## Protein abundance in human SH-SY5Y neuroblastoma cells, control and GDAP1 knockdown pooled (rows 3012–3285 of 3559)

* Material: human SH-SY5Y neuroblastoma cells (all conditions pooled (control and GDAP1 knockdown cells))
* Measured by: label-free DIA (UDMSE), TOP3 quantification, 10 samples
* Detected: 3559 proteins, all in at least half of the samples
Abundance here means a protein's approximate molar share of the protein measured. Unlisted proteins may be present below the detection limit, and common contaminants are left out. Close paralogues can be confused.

3012. TMOD2 Tropomodulin-2 [Q9NZR1] — 48 ppm
3013. WASH6P WAS protein family homolog 6 [Q9NQA3] — 48 ppm
3014. UBXN6 UBX domain-containing protein 6 [Q9BZV1] — 48 ppm, detected in 9 of 10
3015. PARD3B Partitioning defective 3 homolog B [Q8TEW8] — 48 ppm
3016. SCG3 Secretogranin-3 [Q8WXD2] — 48 ppm, detected in 9 of 10
3017. ITGAL Integrin alpha-L [P20701] — 48 ppm
3018. SCCPDH Saccharopine dehydrogenase-like oxidoreductase [Q8NBX0] — 48 ppm, detected in 8 of 10
3019. ZC3H7A Zinc finger CCCH domain-containing protein 7A [Q8IWR0] — 48 ppm
3020. PRSS12 Neurotrypsin [P56730] — 48 ppm
3021. CUX1 Homeobox protein cut-like 1 [P39880] — 48 ppm
3022. UQCC2 Ubiquinol-cytochrome c reductase complex assembly factor 2 [Q9BRT2] — 48 ppm
3023. HSP90AB4P Putative heat shock protein HSP 90-beta 4 [Q58FF6] — 47 ppm
3024. KCTD12 BTB/POZ domain-containing protein KCTD12 [Q96CX2] — 47 ppm, detected in 9 of 10
3025. PXDN Peroxidasin homolog [Q92626] — 47 ppm
3026. PIGS GPI-anchor transamidase component PIGS [Q96S52] — 47 ppm, detected in 9 of 10
3027. AKT2 RAC-beta serine/threonine-protein kinase [P31751] — 47 ppm
3028. LPGAT1 Acyl-CoA:lysophosphatidylglycerol acyltransferase 1 [Q92604] — 47 ppm
3029. EXPH5 Exophilin-5 [Q8NEV8] — 47 ppm
3030. TXN2 Thioredoxin, mitochondrial [Q99757] — 47 ppm, detected in 9 of 10
3031. THEM6 Protein THEM6 [Q8WUY1] — 47 ppm
3032. STK31 Serine/threonine-protein kinase 31 [Q9BXU1] — 47 ppm
3033. RABGGTA Geranylgeranyl transferase type-2 subunit alpha [Q92696] — 47 ppm
3034. UBE2NL Putative ubiquitin-conjugating enzyme E2 N-like [Q5JXB2] — 47 ppm
3035. SH3GLB1 Endophilin-B1 [Q9Y371] — 47 ppm
3036. CRELD1 Protein disulfide isomerase CRELD1 [Q96HD1] — 47 ppm
3037. TCEAL4 Transcription elongation factor A protein-like 4 [Q96EI5] — 47 ppm
3038. ANXA2P2 Putative annexin A2-like protein [A6NMY6] — 47 ppm
3039. KLC4 Kinesin light chain 4 [Q9NSK0] — 47 ppm
3040. CHMP4B Charged multivesicular body protein 4b [Q9H444] — 47 ppm
3041. EXOC2 Exocyst complex component 2 [Q96KP1] — 46 ppm
3042. HLA-A HLA class I histocompatibility antigen, A alpha chain [P04439] — 46 ppm
3043. USP24 Ubiquitin carboxyl-terminal hydrolase 24 [Q9UPU5] — 46 ppm
3044. LPIN1 Phosphatidate phosphatase LPIN1 [Q14693] — 46 ppm
3045. P4HA2 Prolyl 4-hydroxylase subunit alpha-2 [O15460] — 46 ppm, detected in 6 of 10
3046. SRC Proto-oncogene tyrosine-protein kinase Src [P12931] — 46 ppm
3047. MYO3A Myosin-IIIa [Q8NEV4] — 46 ppm, detected in 9 of 10
3048. DLGAP4 Disks large-associated protein 4 [Q9Y2H0] — 46 ppm, detected in 9 of 10
3049. AKR1B15 Aldo-keto reductase family 1 member B15 [C9JRZ8] — 46 ppm
3050. CELSR2 Cadherin EGF LAG seven-pass G-type receptor 2 [Q9HCU4] — 46 ppm
3051. RALB Ras-related protein Ral-B [P11234] — 46 ppm
3052. PPFIA2 Liprin-alpha-2 [O75334] — 46 ppm
3053. HINT2 Adenosine 5'-monophosphoramidase HINT2 [Q9BX68] — 46 ppm
3054. HSP90AA2P Heat shock protein HSP 90-alpha A2 [Q14568] — 46 ppm
3055. GSPT2 Eukaryotic peptide chain release factor GTP-binding subunit ERF3B [Q8IYD1] — 46 ppm
3056. SMC6 Structural maintenance of chromosomes protein 6 [Q96SB8] — 46 ppm
3057. CLGN Calmegin [O14967] — 46 ppm
3058. AHCTF1 Protein ELYS [Q8WYP5] — 46 ppm
3059. PTBP3 Polypyrimidine tract-binding protein 3 [O95758] — 46 ppm
3060. RABEP1 Rab GTPase-binding effector protein 1 [Q15276] — 46 ppm
3061. RPGRIP1 X-linked retinitis pigmentosa GTPase regulator-interacting protein 1 [Q96KN7] — 46 ppm
3062. TRIM24 Transcription intermediary factor 1-alpha [O15164] — 46 ppm
3063. CNNM3 Metal transporter CNNM3 [Q8NE01] — 46 ppm, detected in 9 of 10
3064. SNAP23 Synaptosomal-associated protein 23 [O00161] — 45 ppm, detected in 7 of 10
3065. NFS1 Cysteine desulfurase [Q9Y697] — 45 ppm
3066. RAB8B Ras-related protein Rab-8B [Q92930] — 45 ppm
3067. FYCO1 FYVE and coiled-coil domain-containing protein 1 [Q9BQS8] — 45 ppm
3068. WAC WW domain-containing adapter protein with coiled-coil [Q9BTA9] — 45 ppm
3069. LMBR1 Limb region 1 protein homolog [Q8WVP7] — 45 ppm
3070. DPP7 Dipeptidyl peptidase 2 [Q9UHL4] — 45 ppm
3071. LRRC57 Leucine-rich repeat-containing protein 57 [Q8N9N7] — 45 ppm
3072. LRRC40 Leucine-rich repeat-containing protein 40 [Q9H9A6] — 45 ppm
3073. PCBD2 Pterin-4-alpha-carbinolamine dehydratase 2 [Q9H0N5] — 45 ppm
3074. ARHGAP29 Rho GTPase-activating protein 29 [Q52LW3] — 45 ppm
3075. PRKG1 cGMP-dependent protein kinase 1 [Q13976] — 45 ppm
3076. FBXO2 F-box only protein 2 [Q9UK22] — 45 ppm
3077. RAB3C Ras-related protein Rab-3C [Q96E17] — 45 ppm
3078. BRD3 Bromodomain-containing protein 3 [Q15059] — 45 ppm
3079. CDK5RAP2 CDK5 regulatory subunit-associated protein 2 [Q96SN8] — 45 ppm
3080. PEX19 Peroxisomal biogenesis factor 19 [P40855] — 45 ppm, detected in 9 of 10
3081. MRPL35 Large ribosomal subunit protein bL35m [Q9NZE8] — 45 ppm
3082. HDAC1 Histone deacetylase 1 [Q13547] — 44 ppm, detected in 6 of 10
3083. TTC27 Tetratricopeptide repeat protein 27 [Q6P3X3] — 44 ppm, detected in 9 of 10
3084. MPRIP Myosin phosphatase Rho-interacting protein [Q6WCQ1] — 44 ppm
3085. ACO1 Cytoplasmic aconitate hydratase [P21399] — 44 ppm
3086. SDHB Succinate dehydrogenase [ubiquinone] iron-sulfur subunit, mitochondrial [P21912] — 44 ppm, detected in 9 of 10
3087. HSPA12A Heat shock 70 kDa protein 12A [O43301] — 44 ppm, detected in 8 of 10
3088. SEL1L Protein sel-1 homolog 1 [Q9UBV2] — 44 ppm, detected in 8 of 10
3089. TMEM106B Transmembrane protein 106B [Q9NUM4] — 44 ppm
3090. TGS1 Trimethylguanosine synthase [Q96RS0] — 44 ppm
3091. FAM114A2 Protein FAM114A2 [Q9NRY5] — 44 ppm
3092. EIF4E2 Eukaryotic translation initiation factor 4E type 2 [O60573] — 44 ppm
3093. VAV2 Guanine nucleotide exchange factor VAV2 [P52735] — 44 ppm, detected in 9 of 10
3094. TARBP1 tRNA (guanosine(18)-2'-O)-methyltransferase TARBP1 [Q13395] — 44 ppm
3095. UBE2S Ubiquitin-conjugating enzyme E2 S [Q16763] — 44 ppm
3096. SNX13 Sorting nexin-13 [Q9Y5W8] — 44 ppm
3097. CCDC57 Coiled-coil domain-containing protein 57 [Q2TAC2] — 44 ppm
3098. KDM3B Lysine-specific demethylase 3B [Q7LBC6] — 44 ppm
3099. ZMYM2 Zinc finger MYM-type protein 2 [Q9UBW7] — 44 ppm
3100. OTULIN Ubiquitin thioesterase otulin [Q96BN8] — 43 ppm
3101. EXOC6 Exocyst complex component 6 [Q8TAG9] — 43 ppm
3102. MTFR1L Mitochondrial fission regulator 1-like [Q9H019] — 43 ppm, detected in 9 of 10
3103. CDK3 Cyclin-dependent kinase 3 [Q00526] — 43 ppm
3104. UNC13B Protein unc-13 homolog B [O14795] — 43 ppm
3105. FRAS1 Extracellular matrix organizing protein FRAS1 [Q86XX4] — 43 ppm
3106. PPOX Protoporphyrinogen oxidase [P50336] — 43 ppm, detected in 8 of 10
3107. PEG10 Retrotransposon-derived protein PEG10 [Q86TG7] — 43 ppm, detected in 9 of 10
3108. GRID2IP Delphilin [A4D2P6] — 43 ppm, detected in 8 of 10
3109. WFS1 Wolframin [O76024] — 43 ppm
3110. SEPTIN8 Septin-8 [Q92599] — 43 ppm
3111. DIAPH1 Protein diaphanous homolog 1 [O60610] — 42 ppm
3112. PRPH Peripherin [P41219] — 42 ppm
3113. PGM2L1 Glucose 1,6-bisphosphate synthase [Q6PCE3] — 42 ppm
3114. ASXL1 Polycomb group protein ASXL1 [Q8IXJ9] — 42 ppm
3115. PCM1 Pericentriolar material 1 protein [Q15154] — 42 ppm
3116. RALBP1 RalA-binding protein 1 [Q15311] — 42 ppm
3117. ADAM10 Disintegrin and metalloproteinase domain-containing protein 10 [O14672] — 42 ppm
3118. MTCL2 Microtubule cross-linking factor 2 [O94964] — 42 ppm
3119. USP15 Ubiquitin carboxyl-terminal hydrolase 15 [Q9Y4E8] — 42 ppm
3120. STK4 Serine/threonine-protein kinase 4 [Q13043] — 42 ppm
3121. AAK1 AP2-associated protein kinase 1 [Q2M2I8] — 42 ppm
3122. TDRD6 Tudor domain-containing protein 6 [O60522] — 42 ppm
3123. UBR5 E3 ubiquitin-protein ligase UBR5 [O95071] — 42 ppm
3124. ERCC5 DNA excision repair protein ERCC-5 [P28715] — 42 ppm
3125. MRPS18B Small ribosomal subunit protein mS40 [Q9Y676] — 41 ppm
3126. EGFL7 Epidermal growth factor-like protein 7 [Q9UHF1] — 41 ppm
3127. ABCD2 ATP-binding cassette sub-family D member 2 [Q9UBJ2] — 41 ppm, detected in 9 of 10
3128. ASCC3 Activating signal cointegrator 1 complex subunit 3 [Q8N3C0] — 41 ppm
3129. PDZD2 PDZ domain-containing protein 2 [O15018] — 41 ppm
3130. HPCAL4 Hippocalcin-like protein 4 [Q9UM19] — 41 ppm
3131. KLHL6 Kelch-like protein 6 [Q8WZ60] — 41 ppm, detected in 8 of 10
3132. CTR9 RNA polymerase-associated protein CTR9 homolog [Q6PD62] — 41 ppm
3133. MORC3 MORC family CW-type zinc finger protein 3 [Q14149] — 41 ppm, detected in 9 of 10
3134. DDX10 Probable ATP-dependent RNA helicase DDX10 [Q13206] — 41 ppm, detected in 9 of 10
3135. USP10 Ubiquitin carboxyl-terminal hydrolase 10 [Q14694] — 41 ppm, detected in 9 of 10
3136. NEDD1 Protein NEDD1 [Q8NHV4] — 41 ppm
3137. MARK3 MAP/microtubule affinity-regulating kinase 3 [P27448] — 41 ppm
3138. FLYWCH2 FLYWCH family member 2 [Q96CP2] — 41 ppm, detected in 6 of 10
3139. LSM4 U6 snRNA-associated Sm-like protein LSm4 [Q9Y4Z0] — 41 ppm
3140. POGLUT2 Protein O-glucosyltransferase 2 [Q6UW63] — 41 ppm
3141. C8orf33 UPF0488 protein C8orf33 [Q9H7E9] — 41 ppm
3142. RPGRIP1L Protein fantom [Q68CZ1] — 41 ppm
3143. ZC3H14 Zinc finger CCCH domain-containing protein 14 [Q6PJT7] — 40 ppm
3144. ELMO1 Engulfment and cell motility protein 1 [Q92556] — 40 ppm
3145. TATDN2 3'-5' RNA nuclease TATDN2 [Q93075] — 40 ppm, detected in 6 of 10
3146. NIBAN2 Protein Niban 2 [Q96TA1] — 40 ppm
3147. TK1 Thymidine kinase, cytosolic [P04183] — 40 ppm
3148. NUDT9 ADP-ribose pyrophosphatase, mitochondrial [Q9BW91] — 40 ppm
3149. DHTKD1 2-oxoadipate dehydrogenase complex component E1 [Q96HY7] — 40 ppm
3150. RAB39A Ras-related protein Rab-39A [Q14964] — 40 ppm
3151. EPS15 Epidermal growth factor receptor substrate 15 [P42566] — 40 ppm
3152. UBE2E2 Ubiquitin-conjugating enzyme E2 E2 [Q96LR5] — 40 ppm
3153. SAMD9L Sterile alpha motif domain-containing protein 9-like [Q8IVG5] — 40 ppm
3154. SBF1 Myotubularin-related protein 5 [O95248] — 40 ppm
3155. TAF1L Transcription initiation factor TFIID subunit 1-like [Q8IZX4] — 39 ppm, detected in 9 of 10
3156. PAK1 Serine/threonine-protein kinase PAK 1 [Q13153] — 39 ppm
3157. CELSR3 Cadherin EGF LAG seven-pass G-type receptor 3 [Q9NYQ7] — 39 ppm
3158. SETSIP Protein SETSIP [P0DME0] — 39 ppm
3159. CPAP Centrosomal P4.1-associated protein [Q9HC77] — 39 ppm
3160. CERT1 Ceramide transfer protein [Q9Y5P4] — 39 ppm
3161. SCN1A Sodium channel protein type 1 subunit alpha [P35498] — 39 ppm
3162. RIOX1 Ribosomal oxygenase 1 [Q9H6W3] — 39 ppm, detected in 9 of 10
3163. WNK1 Serine/threonine-protein kinase WNK1 [Q9H4A3] — 39 ppm
3164. TMTC3 Protein O-mannosyl-transferase TMTC3 [Q6ZXV5] — 39 ppm
3165. KIF4A Chromosome-associated kinesin KIF4A [O95239] — 39 ppm
3166. FKBP9 Peptidyl-prolyl cis-trans isomerase FKBP9 [O95302] — 39 ppm, detected in 8 of 10
3167. NXN Nucleoredoxin [Q6DKJ4] — 39 ppm
3168. BUD31 Protein BUD31 homolog [P41223] — 39 ppm
3169. AP4E1 AP-4 complex subunit epsilon-1 [Q9UPM8] — 39 ppm, detected in 9 of 10
3170. C10orf90 (E2-independent) E3 ubiquitin-conjugating enzyme FATS [Q96M02] — 39 ppm, detected in 9 of 10
3171. KIF15 Kinesin-like protein KIF15 [Q9NS87] — 39 ppm
3172. NME3 Nucleoside diphosphate kinase 3 [Q13232] — 39 ppm, detected in 9 of 10
3173. CACNA1E Voltage-dependent R-type calcium channel subunit alpha-1E [Q15878] — 39 ppm, detected in 9 of 10
3174. KIF16B Kinesin-like protein KIF16B [Q96L93] — 39 ppm
3175. AKNA Microtubule organization protein AKNA [Q7Z591] — 39 ppm, detected in 9 of 10
3176. FREM2 FRAS1-related extracellular matrix protein 2 [Q5SZK8] — 39 ppm, detected in 8 of 10
3177. PMFBP1 Polyamine-modulated factor 1-binding protein 1 [Q8TBY8] — 38 ppm
3178. MARCHF5 E3 ubiquitin-protein ligase MARCHF5 [Q9NX47] — 38 ppm
3179. ZCCHC3 Zinc finger CCHC domain-containing protein 3 [Q9NUD5] — 38 ppm
3180. ARRB2 Beta-arrestin-2 [P32121] — 38 ppm
3181. PI4KA Phosphatidylinositol 4-kinase alpha [P42356] — 38 ppm
3182. MRPS21 Small ribosomal subunit protein bS21m [P82921] — 38 ppm
3183. MXRA5 Matrix-remodeling-associated protein 5 [Q9NR99] — 38 ppm
3184. ACACA Acetyl-CoA carboxylase 1 [Q13085] — 38 ppm
3185. SLIT3 Slit homolog 3 protein [O75094] — 38 ppm
3186. FABP5P3 Putative fatty acid-binding protein 5-like protein 3 [A8MUU1] — 38 ppm
3187. UBAC2 Ubiquitin-associated domain-containing protein 2 [Q8NBM4] — 38 ppm, detected in 9 of 10
3188. ARHGEF11 Rho guanine nucleotide exchange factor 11 [O15085] — 38 ppm
3189. STK10 Serine/threonine-protein kinase 10 [O94804] — 38 ppm
3190. MYH3 Myosin-3 [P11055] — 38 ppm, detected in 9 of 10
3191. PBRM1 Protein polybromo-1 [Q86U86] — 38 ppm
3192. WASHC4 WASH complex subunit 4 [Q2M389] — 38 ppm
3193. DNPEP Aspartyl aminopeptidase [Q9ULA0] — 38 ppm, detected in 7 of 10
3194. NUDCD2 NudC domain-containing protein 2 [Q8WVJ2] — 38 ppm
3195. MYBPC1 Myosin-binding protein C, slow-type [Q00872] — 38 ppm, detected in 9 of 10
3196. XRN1 5'-3' exoribonuclease 1 [Q8IZH2] — 38 ppm
3197. MRPL1 Large ribosomal subunit protein uL1m [Q9BYD6] — 37 ppm
3198. F8 Coagulation factor VIII [P00451] — 37 ppm
3199. ABCD1 ATP-binding cassette sub-family D member 1 [P33897] — 37 ppm, detected in 9 of 10
3200. SMARCAD1 SWI/SNF-related matrix-associated actin-dependent regulator of chromatin subfamily A containing DEAD/H box 1 [Q9H4L7] — 37 ppm
3201. TBC1D5 TBC1 domain family member 5 [Q92609] — 37 ppm
3202. CMTR1 Cap-specific mRNA (nucleoside-2'-O-)-methyltransferase 1 [Q8N1G2] — 37 ppm
3203. CSTF3 Cleavage stimulation factor subunit 3 [Q12996] — 37 ppm
3204. SLC25A40 Mitochondrial glutathione transporter SLC25A40 [Q8TBP6] — 37 ppm, detected in 8 of 10
3205. TIMP2 Metalloproteinase inhibitor 2 [P16035] — 37 ppm, detected in 9 of 10
3206. RAB12 Ras-related protein Rab-12 [Q6IQ22] — 37 ppm
3207. PTPRJ Receptor-type tyrosine-protein phosphatase eta [Q12913] — 37 ppm, detected in 9 of 10
3208. DDRGK1 DDRGK domain-containing protein 1 [Q96HY6] — 37 ppm
3209. RUFY3 Protein RUFY3 [Q7L099] — 36 ppm
3210. ZNF407 Zinc finger protein 407 [Q9C0G0] — 36 ppm
3211. RBM4B RNA-binding protein 4B [Q9BQ04] — 36 ppm
3212. ITPR2 Inositol 1,4,5-trisphosphate-gated calcium channel ITPR2 [Q14571] — 36 ppm
3213. FAM114A1 Protein NOXP20 [Q8IWE2] — 36 ppm
3214. UBE4B Ubiquitin conjugation factor E4 B [O95155] — 36 ppm
3215. LRRFIP1 Leucine-rich repeat flightless-interacting protein 1 [Q32MZ4] — 36 ppm
3216. AAR2 Protein AAR2 homolog [Q9Y312] — 36 ppm, detected in 9 of 10
3217. SIPA1L1 Signal-induced proliferation-associated 1-like protein 1 [O43166] — 36 ppm, detected in 9 of 10
3218. USP9Y Ubiquitin carboxyl-terminal hydrolase 9Y [O00507] — 36 ppm, detected in 8 of 10
3219. SP140 Nuclear body protein SP140 [Q13342] — 36 ppm, detected in 9 of 10
3220. ALPK2 Alpha-protein kinase 2 [Q86TB3] — 36 ppm
3221. CROT Peroxisomal carnitine O-octanoyltransferase [Q9UKG9] — 36 ppm
3222. ZMYND8 MYND-type zinc finger-containing chromatin reader ZMYND8 [Q9ULU4] — 36 ppm
3223. ATP10B Phospholipid-transporting ATPase VB [O94823] — 35 ppm
3224. MAP3K15 Mitogen-activated protein kinase kinase kinase 15 [Q6ZN16] — 35 ppm
3225. RDH14 Retinol dehydrogenase 14 [Q9HBH5] — 35 ppm
3226. URI1 Unconventional prefoldin RPB5 interactor 1 [O94763] — 35 ppm
3227. APC2 Adenomatous polyposis coli protein 2 [O95996] — 35 ppm
3228. UTP25 U3 small nucleolar RNA-associated protein 25 homolog [Q68CQ4] — 35 ppm
3229. MYH1 Myosin-1 [P12882] — 35 ppm, detected in 9 of 10
3230. TTC28 Tetratricopeptide repeat protein 28 [Q96AY4] — 35 ppm
3231. ANO8 Anoctamin-8 [Q9HCE9] — 35 ppm
3232. NAA25 N-alpha-acetyltransferase 25, NatB auxiliary subunit [Q14CX7] — 35 ppm
3233. STK26 Serine/threonine-protein kinase 26 [Q9P289] — 35 ppm
3234. EPB41L2 Band 4.1-like protein 2 [O43491] — 35 ppm, detected in 8 of 10
3235. TCEAL3 Transcription elongation factor A protein-like 3 [Q969E4] — 35 ppm
3236. URB1 Nucleolar pre-ribosomal-associated protein 1 [O60287] — 35 ppm
3237. ZNF598 E3 ubiquitin-protein ligase ZNF598 [Q86UK7] — 34 ppm
3238. CDC42EP4 Cdc42 effector protein 4 [Q9H3Q1] — 34 ppm
3239. ARHGAP35 Rho GTPase-activating protein 35 [Q9NRY4] — 34 ppm
3240. MMS19 MMS19 nucleotide excision repair protein homolog [Q96T76] — 34 ppm
3241. HMMR Hyaluronan mediated motility receptor [O75330] — 34 ppm
3242. PRKD2 Serine/threonine-protein kinase D2 [Q9BZL6] — 34 ppm
3243. NUP214 Nuclear pore complex protein Nup214 [P35658] — 34 ppm
3244. KIF13A Kinesin-like protein KIF13A [Q9H1H9] — 34 ppm
3245. EGFLAM Pikachurin [Q63HQ2] — 34 ppm, detected in 8 of 10
3246. SCAPER S phase cyclin A-associated protein in the endoplasmic reticulum [Q9BY12] — 34 ppm
3247. PLCB1 1-phosphatidylinositol 4,5-bisphosphate phosphodiesterase beta-1 [Q9NQ66] — 34 ppm
3248. MAP3K1 Mitogen-activated protein kinase kinase kinase 1 [Q13233] — 34 ppm
3249. UACA Uveal autoantigen with coiled-coil domains and ankyrin repeats [Q9BZF9] — 34 ppm, detected in 8 of 10
3250. PREX1 Phosphatidylinositol 3,4,5-trisphosphate-dependent Rac exchanger 1 protein [Q8TCU6] — 34 ppm
3251. ACAA1 3-ketoacyl-CoA thiolase, peroxisomal [P09110] — 34 ppm
3252. PPP3CB Serine/threonine-protein phosphatase 2B catalytic subunit beta isoform [P16298] — 34 ppm, detected in 9 of 10
3253. LZTFL1 Leucine zipper transcription factor-like protein 1 [Q9NQ48] — 34 ppm
3254. ACAP2 Arf-GAP with coiled-coil, ANK repeat and PH domain-containing protein 2 [Q15057] — 33 ppm
3255. AMPD2 AMP deaminase 2 [Q01433] — 33 ppm
3256. USP16 Ubiquitin carboxyl-terminal hydrolase 16 [Q9Y5T5] — 33 ppm
3257. SORT1 Sortilin [Q99523] — 33 ppm
3258. STIM1 Stromal interaction molecule 1 [Q13586] — 33 ppm, detected in 8 of 10
3259. MAST4 Microtubule-associated serine/threonine-protein kinase 4 [O15021] — 33 ppm
3260. BRD2 Bromodomain-containing protein 2 [P25440] — 33 ppm
3261. GCDH Glutaryl-CoA dehydrogenase, mitochondrial [Q92947] — 33 ppm, detected in 8 of 10
3262. UHRF1 E3 ubiquitin-protein ligase UHRF1 [Q96T88] — 33 ppm
3263. VPS18 Vacuolar protein sorting-associated protein 18 homolog [Q9P253] — 33 ppm, detected in 9 of 10
3264. TTYH3 Protein tweety homolog 3 [Q9C0H2] — 33 ppm
3265. CEP44 Centrosomal protein of 44 kDa [Q9C0F1] — 33 ppm, detected in 9 of 10
3266. PBX1 Pre-B-cell leukemia transcription factor 1 [P40424] — 32 ppm, detected in 9 of 10
3267. NRXN2 Neurexin-2 [Q9P2S2] — 32 ppm
3268. CRABP2 Cellular retinoic acid-binding protein 2 [P29373] — 32 ppm, detected in 8 of 10
3269. RPRD2 Regulation of nuclear pre-mRNA domain-containing protein 2 [Q5VT52] — 32 ppm
3270. VPS4A Vacuolar protein sorting-associated protein 4A [Q9UN37] — 32 ppm
3271. PKHD1L1 Fibrocystin-L [Q86WI1] — 32 ppm, detected in 8 of 10
3272. DNM3 Dynamin-3 [Q9UQ16] — 32 ppm
3273. EFHD1 EF-hand domain-containing protein D1 [Q9BUP0] — 32 ppm
3274. ZFC3H1 Zinc finger C3H1 domain-containing protein [O60293] — 32 ppm
3275. STK25 Serine/threonine-protein kinase 25 [O00506] — 32 ppm, detected in 6 of 10
3276. ZBTB21 Zinc finger and BTB domain-containing protein 21 [Q9ULJ3] — 32 ppm
3277. FYB1 FYN-binding protein 1 [O15117] — 32 ppm
3278. MYH7B Myosin-7B [A7E2Y1] — 32 ppm
3279. NAPB Beta-soluble NSF attachment protein [Q9H115] — 32 ppm
3280. SHMT1 Serine hydroxymethyltransferase, cytosolic [P34896] — 32 ppm
3281. TFB1M Dimethyladenosine transferase 1, mitochondrial [Q8WVM0] — 32 ppm
3282. ABCA2 ATP-binding cassette sub-family A member 2 [Q9BZC7] — 31 ppm
3283. EMC4 ER membrane protein complex subunit 4 [Q5J8M3] — 31 ppm, detected in 8 of 10
3284. RAP2A Ras-related protein Rap-2a [P10114] — 31 ppm
3285. TUBB1 Tubulin beta-1 chain [Q9H4B7] — 31 ppm, detected in 8 of 10